## Proteome of the human RS4;11 acute lymphoblastic leukemia cell line (1 to 342 of 5822)

RS4;11 is a human B-lineage acute lymphoblastic leukemia cell line that carries a KMT2A rearrangement. In a study of KMT2A-driven leukemias it was profiled by label-free mass spectrometry alongside myeloid leukemia lines.

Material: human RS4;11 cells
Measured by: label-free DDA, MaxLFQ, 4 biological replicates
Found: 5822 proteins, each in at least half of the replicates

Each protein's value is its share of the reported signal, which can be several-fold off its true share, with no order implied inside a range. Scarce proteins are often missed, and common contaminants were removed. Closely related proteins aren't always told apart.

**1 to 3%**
Symbol,Name
ACTG1,"Actin, cytoplasmic 2"
H2BC4/H2BC12/H2BC12L/…,Histone H2B type 1-C/E/F/G/I
HSP90AB1,Heat shock protein HSP 90-beta

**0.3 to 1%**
Gene,Protein
ALDOA,Fructose-bisphosphate aldolase A
CFL1,Cofilin-1
EEF1A1/EEF1A1P5,Elongation factor 1-alpha 1
EEF2,Elongation factor 2
ENO1,Alpha-enolase
FASN,Fatty acid synthase
GAPDH,Glyceraldehyde-3-phosphate dehydrogenase
H1-2,Histone H1.2
H2AC18/H2AC20,Histone H2A type 2-A
H3C15,Histone H3.2
H4C1,Histone H4
HNRNPA2B1,Heterogeneous nuclear ribonucleoproteins A2/B1
HNRNPK,Heterogeneous nuclear ribonucleoprotein K
HNRNPU,Heterogeneous nuclear ribonucleoprotein U
HSP90AA1,Heat shock protein HSP 90-alpha
HSPA8,Heat shock cognate 71 kDa protein
HSPB1,Heat shock protein beta-1
HSPD1,"60 kDa heat shock protein, mitochondrial"
LCP1,Plastin-2
LDHA,L-lactate dehydrogenase A chain
LDHB,L-lactate dehydrogenase B chain
MYH9,Myosin-9
NCL,Nucleolin
NPM1,Nucleophosmin
PFN1,Profilin-1
PKM,Pyruvate kinase PKM
PRDX1,Peroxiredoxin-1
PRKDC,DNA-dependent protein kinase catalytic subunit
STIP1,Stress-induced-phosphoprotein 1
TPI1,Triosephosphate isomerase
TUBA1B,Tubulin alpha-1B chain
TUBB,Tubulin beta chain
VIM,Vimentin
YWHAE,14-3-3 protein epsilon

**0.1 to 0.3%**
Symbol,Description
AARS1,"Alanine--tRNA ligase, cytoplasmic"
ACLY,ATP-citrate synthase
ACTN4,Alpha-actinin-4
ANP32A,Acidic leucine-rich nuclear phosphoprotein 32 family member A
APEX1,DNA repair nuclease/redox regulator APEX1
ARHGDIB,Rho GDP-dissociation inhibitor 2
ATIC,Bifunctional purine biosynthesis protein ATIC
ATP5F1A,"ATP synthase F(1) complex subunit alpha, mitochondrial"
ATP5F1B,"ATP synthase F(1) complex subunit beta, mitochondrial"
CALR,Calreticulin
CANX,Calnexin
CAP1,Adenylyl cyclase-associated protein 1
CCT2,T-complex protein 1 subunit beta
CCT3,T-complex protein 1 subunit gamma
CCT4,T-complex protein 1 subunit delta
CCT5,T-complex protein 1 subunit epsilon
CCT6A,T-complex protein 1 subunit zeta
CCT7,T-complex protein 1 subunit eta
CCT8,T-complex protein 1 subunit theta
CLIC1,Chloride intracellular channel protein 1
CLTC,Clathrin heavy chain 1
CORO1A,Coronin-1A
CSE1L,Exportin-2
DDX39B,Spliceosome RNA helicase DDX39B
DDX5,Probable ATP-dependent RNA helicase DDX5
DHX9,ATP-dependent RNA helicase A
DPYSL2,Dihydropyrimidinase-related protein 2
DYNC1H1,Cytoplasmic dynein 1 heavy chain 1
EEF1D,Elongation factor 1-delta
EEF1G,Elongation factor 1-gamma
EIF3A,Eukaryotic translation initiation factor 3 subunit A
EIF4A1,Eukaryotic initiation factor 4A-I
EIF5A/EIF5AL1,Eukaryotic translation initiation factor 5A-1
EPRS1,Bifunctional glutamate/proline--tRNA ligase
ETFA,"Electron transfer flavoprotein subunit alpha, mitochondrial"
EZR,Ezrin
FABP5,Fatty acid-binding protein 5
FLNA,Filamin-A
FLNB,Filamin-B
GANAB,Neutral alpha-glucosidase AB
GDI2,Rab GDP dissociation inhibitor beta
GPI,Glucose-6-phosphate isomerase
GSTP1,Glutathione S-transferase P
GTF2I,General transcription factor II-I
H1-5,Histone H1.5
HMGB1/HMGB1P1,High mobility group protein B1
HMGB2,High mobility group protein B2
HNRNPA0,Heterogeneous nuclear ribonucleoprotein A0
HNRNPA1,Heterogeneous nuclear ribonucleoprotein A1
HNRNPA3,Heterogeneous nuclear ribonucleoprotein A3
HNRNPC,Heterogeneous nuclear ribonucleoproteins C1/C2
HNRNPD,Heterogeneous nuclear ribonucleoprotein D0
HNRNPH1,Heterogeneous nuclear ribonucleoprotein H
HNRNPL,Heterogeneous nuclear ribonucleoprotein L
HNRNPM,Heterogeneous nuclear ribonucleoprotein M
HNRNPR,Heterogeneous nuclear ribonucleoprotein R
HSP90B1,Endoplasmin
HSPA1A,Heat shock 70 kDa protein 1A
HSPA4,Heat shock 70 kDa protein 4
HSPA5,Endoplasmic reticulum chaperone BiP
HSPA9,"Stress-70 protein, mitochondrial"
HSPE1,"10 kDa heat shock protein, mitochondrial"
HSPH1,Heat shock protein 105 kDa
IDH2,"Isocitrate dehydrogenase [NADP], mitochondrial"
ILF3,Interleukin enhancer-binding factor 3
IMPDH2,Inosine-5'-monophosphate dehydrogenase 2
IPO5,Importin-5
IQGAP1,Ras GTPase-activating-like protein IQGAP1
KHSRP,Far upstream element-binding protein 2
KPNB1,Importin subunit beta-1
LMNB1,Lamin-B1
LRPPRC,"Leucine-rich PPR motif-containing protein, mitochondrial"
MACROH2A1,Core histone macro-H2A.1
MATR3,Matrin-3
MCM3,DNA replication licensing factor MCM3
MCM4,DNA replication licensing factor MCM4
MCM5,DNA replication licensing factor MCM5
MCM6,DNA replication licensing factor MCM6
MCM7,DNA replication licensing factor MCM7
MDH2,"Malate dehydrogenase, mitochondrial"
MOB4,MOB-like protein phocein
MSN,Moesin
MTHFD1,"C-1-tetrahydrofolate synthase, cytoplasmic"
NAP1L1,Nucleosome assembly protein 1-like 1
NME2,Nucleoside diphosphate kinase B
NONO,Non-POU domain-containing octamer-binding protein
NUMA1,Nuclear mitotic apparatus protein 1
PA2G4,Proliferation-associated protein 2G4
PABPC1,Polyadenylate-binding protein 1
PARK7,Parkinson disease protein 7
PARP1,Poly [ADP-ribose] polymerase 1
PCBP1,Poly(rC)-binding protein 1
PCNA,Proliferating cell nuclear antigen
PDIA3,Protein disulfide-isomerase A3
PDIA6,Protein disulfide-isomerase A6
PEBP1,Phosphatidylethanolamine-binding protein 1
PGAM1,Phosphoglycerate mutase 1
PGD,"6-phosphogluconate dehydrogenase, decarboxylating"
PGK1,Phosphoglycerate kinase 1
PHB1,Prohibitin 1
PHGDH,D-3-phosphoglycerate dehydrogenase
PPA1,Inorganic pyrophosphatase
PPIA,Peptidyl-prolyl cis-trans isomerase A
PPP2R1A,Serine/threonine-protein phosphatase 2A 65 kDa regulatory subunit A alpha isoform
PRDX6,Peroxiredoxin-6
PRPF8,Pre-mRNA-processing-splicing factor 8
PSME1,Proteasome activator complex subunit 1
PTBP1,Polypyrimidine tract-binding protein 1
PTMA,Prothymosin alpha
RACK1,Small ribosomal subunit protein RACK1
RAN,GTP-binding nuclear protein Ran
RBBP4,Histone-binding protein RBBP4
RPL15,Large ribosomal subunit protein eL15
RPL3,Large ribosomal subunit protein uL3
RPL4,Large ribosomal subunit protein uL4
RPL6,Large ribosomal subunit protein eL6
RPL7,Large ribosomal subunit protein uL30
RPL7A,Large ribosomal subunit protein eL8
RPL8,Large ribosomal subunit protein uL2
RPLP0/RPLP0P6,Large ribosomal subunit protein uL10
RPLP2,Large ribosomal subunit protein P2
RPS13,Small ribosomal subunit protein uS15
RPS19,Small ribosomal subunit protein eS19
RPS2,Small ribosomal subunit protein uS5
RPS27A,Ubiquitin-ribosomal protein eS31 fusion protein
RPS3,Small ribosomal subunit protein uS3
RPS3A,Small ribosomal subunit protein eS1
RPS4X,"Small ribosomal subunit protein eS4, X isoform"
SERBP1,SERPINE1 mRNA-binding protein 1
SET,Protein SET
SFPQ,"Splicing factor, proline- and glutamine-rich"
SLC25A6,ADP/ATP translocase 3
SND1,Staphylococcal nuclease domain-containing protein 1
SNRNP200,U5 small nuclear ribonucleoprotein 200 kDa helicase
SOD1,Superoxide dismutase [Cu-Zn]
SPTAN1,"Spectrin alpha chain, non-erythrocytic 1"
SPTBN1,"Spectrin beta chain, non-erythrocytic 1"
SSB,Lupus La protein
STMN1,Stathmin
SYNCRIP,Heterogeneous nuclear ribonucleoprotein Q
TAGLN2,Transgelin-2
TCP1,T-complex protein 1 subunit alpha
TKT,Transketolase
TLN1,Talin-1
TMSB4X,Thymosin beta-4
TOP2B,DNA topoisomerase 2-beta
TPM3,Tropomyosin alpha-3 chain
TPR,Nucleoprotein TPR
TRIM28,Transcription intermediary factor 1-beta
TUFM,"Elongation factor Tu, mitochondrial"
UBA1,Ubiquitin-like modifier-activating enzyme 1
VCP,Transitional endoplasmic reticulum ATPase
XRCC5,X-ray repair cross-complementing protein 5
XRCC6,X-ray repair cross-complementing protein 6
YARS1,"Tyrosine--tRNA ligase, cytoplasmic"
YWHAG,14-3-3 protein gamma
YWHAQ,14-3-3 protein theta
YWHAZ,14-3-3 protein zeta/delta

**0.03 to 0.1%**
Symbol,Protein
ACAT1,"Acetyl-CoA acetyltransferase, mitochondrial"
ACO2,"Aconitate hydratase, mitochondrial"
ACTC1/ACTA1,"Actin, alpha cardiac muscle 1"
ACTR3,Actin-related protein 3
AHCY,Adenosylhomocysteinase
AHSA1,Activator of 90 kDa heat shock protein ATPase homolog 1
AK2,"Adenylate kinase 2, mitochondrial"
AKR1A1,Aldo-keto reductase family 1 member A1
AKR1B1,Aldo-keto reductase family 1 member B1
ANXA2/ANXA2P2,Annexin A2
ANXA5,Annexin A5
ANXA6,Annexin
ATP1A1,Sodium/potassium-transporting ATPase subunit alpha-1
BANF1,Barrier-to-autointegration factor
C1QBP,"Complement component 1 Q subcomponent-binding protein, mitochondrial"
CACYBP,Calcyclin-binding protein
CAD,Multifunctional protein CAD
CALM1,Calmodulin
CAND1,Cullin-associated NEDD8-dissociated protein 1
CAPZB,F-actin-capping protein subunit beta
CAT,Catalase
CCAR2,Cell cycle and apoptosis regulator protein 2
CDC42,Cell division control protein 42 homolog
CHD4,Chromodomain-helicase-DNA-binding protein 4
CHORDC1,Cysteine and histidine-rich domain-containing protein 1
CNBP,CCHC-type zinc finger nucleic acid binding protein
DARS1,"Aspartate--tRNA ligase, cytoplasmic"
DBN1,Drebrin
DDX1,ATP-dependent RNA helicase DDX1
DDX17,Probable ATP-dependent RNA helicase DDX17
DDX21,Nucleolar RNA helicase 2
DDX3X,ATP-dependent RNA helicase DDX3X
DIAPH1,Protein diaphanous homolog 1
DNAJA1,DnaJ homolog subfamily A member 1
DUT,"Deoxyuridine 5'-triphosphate nucleotidohydrolase, mitochondrial"
EEF1B2,Elongation factor 1-beta
EFTUD2,116 kDa U5 small nuclear ribonucleoprotein component
EIF4G1,Eukaryotic translation initiation factor 4 gamma 1
EIF4H,Eukaryotic translation initiation factor 4H
FBL,rRNA 2'-O-methyltransferase fibrillarin
FERMT3,Fermitin family homolog 3
FH,"Fumarate hydratase, mitochondrial"
FMC1/LUC7L2,Protein FMC1 homolog
G3BP1,Ras GTPase-activating protein-binding protein 1
GART,Trifunctional purine biosynthetic protein adenosine-3
GCN1,Stalled ribosome sensor GCN1
GOT2,"Aspartate aminotransferase, mitochondrial"
H3-7,Histone H3-7
H3C1,Histone H3.1
HCLS1,Hematopoietic lineage cell-specific protein
HDGF,Hepatoma-derived growth factor
HINT1,Adenosine 5'-monophosphoramidase HINT1
HMGA1,High mobility group protein HMG-I/HMG-Y
HNRNPAB,Heterogeneous nuclear ribonucleoprotein A/B
HNRNPF,Heterogeneous nuclear ribonucleoprotein F
HNRNPUL2,Heterogeneous nuclear ribonucleoprotein U-like protein 2
IARS1,"Isoleucine--tRNA ligase, cytoplasmic"
ILF2,Interleukin enhancer-binding factor 2
IMMT,MICOS complex subunit MIC60
KARS1,Lysine--tRNA ligase
KHDRBS1,"KH domain-containing, RNA-binding, signal transduction-associated protein 1"
LARS1,"Leucine--tRNA ligase, cytoplasmic"
LGALS1,Galectin-1
MACF1,Microtubule actin crosslinking factor 1
MCM2,DNA replication licensing factor MCM2
MDH1,"Malate dehydrogenase, cytoplasmic"
MIF,Macrophage migration inhibitory factor
MKI67,Proliferation marker protein Ki-67
MYL6,Myosin light polypeptide 6
MYO18A,Unconventional myosin-XVIIIa
NASP,Nuclear autoantigenic sperm protein
NUDC,Nuclear migration protein nudC
OLA1,Obg-like ATPase 1
P4HB,Protein disulfide-isomerase
PAICS,Bifunctional phosphoribosylaminoimidazole carboxylase/phosphoribosylaminoimidazole succinocarboxamide synthetase
PCBP2,Poly(rC)-binding protein 2
PDCD6IP,Programmed cell death 6-interacting protein
PDIA4,Protein disulfide-isomerase A4
PDLIM1,PDZ and LIM domain protein 1
PFKM,"ATP-dependent 6-phosphofructokinase, muscle type"
PHB2,Prohibitin-2
PPP1CA,Serine/threonine-protein phosphatase PP1-alpha catalytic subunit
PRDX3,"Thioredoxin-dependent peroxide reductase, mitochondrial"
PSMD2,26S proteasome non-ATPase regulatory subunit 2
PTGES3,Prostaglandin E synthase 3
PTPN6,Tyrosine-protein phosphatase non-receptor type 6
PTPRC,Receptor-type tyrosine-protein phosphatase C
RANBP1,Ran-specific GTPase-activating protein
RANBP2,E3 SUMO-protein ligase RanBP2
RBBP7,Histone-binding protein RBBP7
RBMX,"RNA-binding motif protein, X chromosome"
RCC2,Protein RCC2
RHOA,Transforming protein RhoA
RPL10A,Large ribosomal subunit protein uL1
RPL11,Large ribosomal subunit protein uL5
RPL12,Large ribosomal subunit protein uL11
RPL13,Large ribosomal subunit protein eL13
RPL17,Large ribosomal subunit protein uL22
RPL18,Large ribosomal subunit protein eL18
RPL18A,Large ribosomal subunit protein eL20
RPL19,Large ribosomal subunit protein eL19
RPL26,Large ribosomal subunit protein uL24
RPL5,Large ribosomal subunit protein uL18
RPN1,Dolichyl-diphosphooligosaccharide--protein glycosyltransferase subunit 1
RPS10-NUDT3,Small ribosomal subunit protein eS10
RPS11,Small ribosomal subunit protein uS17
RPS12,Small ribosomal subunit protein eS12
RPS18,Small ribosomal subunit protein uS13
RPS20,Small ribosomal subunit protein uS10
RPS5,Small ribosomal subunit protein uS7
RPS6,Small ribosomal subunit protein eS6
RPS7,Small ribosomal subunit protein eS7
RPS8,Small ribosomal subunit protein eS8
RPS9,Small ribosomal subunit protein uS4
RPSA,Small ribosomal subunit protein uS2
RUVBL1,RuvB-like 1
S100A4,Protein S100-A4
SF3B1,Splicing factor 3B subunit 1
SF3B2,Splicing factor 3B subunit 2
SF3B3,Splicing factor 3B subunit 3
SHMT2,"Serine hydroxymethyltransferase, mitochondrial"
SMARCA5,SWI/SNF-related matrix-associated actin-dependent regulator of chromatin subfamily A member 5
SMC1A,Structural maintenance of chromosomes protein 1A
SMC3,Structural maintenance of chromosomes protein 3
SRRM2,Serine/arginine repetitive matrix protein 2
SRSF1,Serine/arginine-rich splicing factor 1
SRSF7,Serine/arginine-rich splicing factor 7
ST13/ST13P5,Hsc70-interacting protein
SUPT16H,FACT complex subunit SPT16
TALDO1,Transaldolase
THRAP3,Thyroid hormone receptor-associated protein 3
TMPO,"Lamina-associated polypeptide 2, isoform alpha"
TOP1,DNA topoisomerase 1
TPM4,Tropomyosin alpha-4 chain
TPP2,Tripeptidyl-peptidase 2
TPT1,Translationally-controlled tumor protein
TUBB4B,Tubulin beta-4B chain
TXN,Thioredoxin
UHRF1,E3 ubiquitin-protein ligase UHRF1
VARS1,Valine--tRNA ligase
VCL,Vinculin
VDAC1,Non-selective voltage-gated ion channel VDAC1
VDAC2,Non-selective voltage-gated ion channel VDAC2
WDR1,WD repeat-containing protein 1
XPO1,Exportin-1
YBX1,Y-box-binding protein 1
YWHAB,14-3-3 protein beta/alpha

Unlike several of the myeloid lines in the panel, RS4;11 has no myeloperoxidase among its most abundant proteins. Vimentin is one of the leading proteins, next to actin, tubulins and chaperones.